Title: RNA polymerase II subunit A C-terminal domain phosphatase (fcp-1) in Caenorhabditis elegans

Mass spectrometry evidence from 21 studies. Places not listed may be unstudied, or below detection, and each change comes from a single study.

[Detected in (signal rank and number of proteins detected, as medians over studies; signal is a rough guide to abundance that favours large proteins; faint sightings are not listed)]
  whole organism; no. 1900 of 4500 (4 studies, 1700 to 1900)
  whole animal; no. 2000 of 5000 (3 studies, 1600 to 2400)
  embryo; no. 1300 of 1900 (1 study)
  young adult; no. 2200 of 5200 (2 studies, 1900 to 2500)
  dauer larva; no. 1900 of 3100 (1 study)
  L4 larva; no. 2700 of 6000 (1 study)
  whole body; no. 3000 of 5100 (7 studies, 1000 to 3900)

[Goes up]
  single whole adult Caenorhabditis elegans worms; adult day 10 vs adult day 5: 1.7-fold (n=10)
  insoluble protein aggregates from Caenorhabditis elegans; day 6 vs day 0, wild type: 2.1-fold (n=3)
  insoluble fraction of lysate from non-synchronized hsp-17 deletion Caenorhabditis elegans heated at 37 °C; added Sip1 vs no added chaperone: 6.1-fold (n=4)
  whole adult Caenorhabditis elegans worms fed E. coli HT115; adult day 12 vs adult day 2, both control RNAi: 8.5-fold (n=5)
  whole 4-day-old adult Caenorhabditis elegans EG1285 unc-47p::GFP GABAergic reporter worms; 200 µg/mL silica nanoparticles vs water mock control: 1.5-fold (n=6)

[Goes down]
  whole adult C. elegans worms; daf-2(e1370) vs wild type, both at day 15 of adulthood: 3.5-fold (n=4)
  whole adult Caenorhabditis elegans worms fed E. coli HT115; tif-1A RNAi vs control RNAi at adult day 12: 5.1-fold (n=5)
  young adult Caenorhabditis elegans worms; vhl-1(ok161) mutant vs wild type: 1.8-fold (n=3)

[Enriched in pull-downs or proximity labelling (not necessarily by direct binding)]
  immunoprecipitates from wild-type Caenorhabditis elegans at day 5 of adulthood; anti-Lys48-linked polyubiquitin IP vs anti-FLAG control IP: quantified only in K48 polyUb IP (n=3)
  GFP-Trap pull-downs from Caenorhabditis elegans; GCN-1 pull-down vs N2 control: quantified only in GCN-1 IP (n=3)
  antiserum co-immunoprecipitations from lysate of mixed-stage Caenorhabditis elegans worms; Sip1 pull-down vs pre-immune serum control, at 37 °C: 5.6-fold (n=3)
  antiserum co-immunoprecipitations from lysate of mixed-stage Caenorhabditis elegans worms; Hsp16.2 pull-down vs pre-immune serum control, at 37 °C: 7.7-fold (n=3)